Plasma metabolites in ME/CFS versus healthy adults, negative-ion targeted panel

Myalgic encephalomyelitis/chronic fatigue syndrome (ME/CFS) is a chronic illness defined by persistent fatigue, post-exertional malaise and other symptoms, diagnosed clinically. Heparinized plasma from adults of both sexes meeting the Institute of Medicine, Canadian and Fukuda criteria was compared with plasma from healthy controls of similar age. The negative-ion part of a targeted HILIC tandem mass spectrometry panel covers organic acids, bile acids, fatty acids, sugars and phosphates, and phospholipids including phosphatidylinositols and sphingomyelins.

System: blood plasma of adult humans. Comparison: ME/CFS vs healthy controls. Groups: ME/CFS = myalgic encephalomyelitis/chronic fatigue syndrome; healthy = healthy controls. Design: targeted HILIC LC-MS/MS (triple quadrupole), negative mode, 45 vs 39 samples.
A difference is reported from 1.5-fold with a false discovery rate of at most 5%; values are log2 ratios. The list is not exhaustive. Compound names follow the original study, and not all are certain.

Of 206 compounds compared, none was higher and 1 lower in “ME/CFS” than in “healthy”.

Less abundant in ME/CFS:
- PI 16:0_16:0  -1.0

One molecule passes the test: phosphatidylinositol with two palmitoyl chains, a minor saturated species in plasma.